Title: Serum proteins of lymphoma and acute leukemia patients receiving CAR-T cell therapy

Blood serum was collected from patients with lymphoma or acute leukemia treated with chimeric antigen receptor (CAR) T cells. Sampling ran from a week before infusion, through the day of infusion, to three weeks afterwards, and included patients who did and did not develop cytokine release syndrome. Cytokine release syndrome is a systemic inflammatory reaction driven by cytokines released when the infused T cells are activated. This page pools all patients and time points to show which proteins are most abundant in their serum.

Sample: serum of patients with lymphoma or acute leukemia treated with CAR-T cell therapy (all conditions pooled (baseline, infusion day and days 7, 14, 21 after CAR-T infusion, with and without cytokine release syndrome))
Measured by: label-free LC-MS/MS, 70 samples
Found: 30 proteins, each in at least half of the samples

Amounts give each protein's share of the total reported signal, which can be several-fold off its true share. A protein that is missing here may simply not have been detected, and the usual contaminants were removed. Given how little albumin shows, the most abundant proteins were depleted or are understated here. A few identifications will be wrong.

Apolipoprotein A-I isoform CRA_a (APOA1) [A0A024R3E3]: 15%, found in 59 of 70; Immunoglobulin kappa light chain (P0DOX7): 12%, found in 51 of 70; Complement C3 (HEL-S-62p) [V9HWA9]: 11%, found in 63 of 70; Complement C4-A (C4A) [P0C0L4]: 11%, found in 60 of 70; Alpha-2-HS-glycoprotein (B7Z8Q2): 7.6%, found in 50 of 70; Fibrinogen alpha chain (FGA) [P02671]: 5.7%, found in 55 of 70; Beta-2-glycoprotein 1 (APOH) [P02749]: 4.7%, found in 51 of 70; Apolipoprotein A-II (APOA2) [P02652]: 4.4%, found in 49 of 70; cDNA FLJ53075 highly similar to Kininogen-1 (B4DPP8): 3.3%, found in 51 of 70; Complement factor H (CFH) [P08603]: 2.9%, found in 52 of 70; Alpha-2-macroglobulin (A2M) [P01023]: 2.1%, found in 56 of 70; Apolipoprotein C-III (APOC3) [B0YIW2]: 2.1%, found in 44 of 70; Antithrombin-III (SERPINC1) [A0A0K0Q2Z1]: 1.8%, found in 54 of 70; Antithrombin-III (ATIII-R2) [A0A2S0BDD1]: 1.8%, found in 54 of 70; Apolipoprotein B-100 (APOB) [P04114]: 1.5%, found in 61 of 70; Alpha-1B-glycoprotein (A1BG) [P04217]: 1.4%, found in 50 of 70; IGL c958_light_IGKV3-15_IGKJ2 (A0A5C2FV87): 0.95%, found in 51 of 70; Zinc-alpha-2-glycoprotein (AZGP1) [P25311]: 0.95%, found in 40 of 70; Alpha-1-acid glycoprotein 1 (ORM1) [P02763]: 0.91%, found in 35 of 70; Prothrombin (F2) [P00734]: 0.91%, found in 44 of 70; Immunoglobulin heavy constant gamma 3 (IGHG3) [P01860]: 0.79%, found in 43 of 70; Inter-alpha-trypsin inhibitor heavy chain H4 (ITIH4) [Q14624]: 0.67%, found in 54 of 70; Apolipoprotein E isoform 1 (APOE) [A0A0S2Z3D5]: 0.57%, found in 49 of 70; Plasminogen (PLG) [P00747]: 0.5%, found in 41 of 70.
Inter-alpha (Globulin) inhibitor H2 isoform CRA_a (ITIH2) [D3DRR6]: 0.43%, found in 44 of 70; Serum amyloid P-component (APCS) [P02743]: 0.43%, found in 43 of 70; Fibronectin (FN1) [P02751]: 0.25%, found in 37 of 70; Fibronectin (A0A384MR03): 0.24%, found in 37 of 70; Alpha-1-antitrypsin (SERPINA1) [P01009]: 0.22%, found in 43 of 70; Ceruloplasmin (CP) [P00450]: 0.22%, found in 37 of 70.

The listed proteins are classic high-abundance circulating proteins: apolipoproteins (A-I, A-II, C-III, B-100, E), immunoglobulin chains, complement components (C3, C4-A, factor H), and coagulation and protease-inhibitor proteins such as fibrinogen, antithrombin-III, prothrombin, plasminogen and alpha-2-macroglobulin. Albumin, normally the most abundant serum protein, does not appear among them, which may reflect sample processing such as albumin depletion, or database naming. Values are each protein's share of total measured intensity, not absolute amounts. The 70 replicates are repeat samples from fewer patients, each sampled at several time points.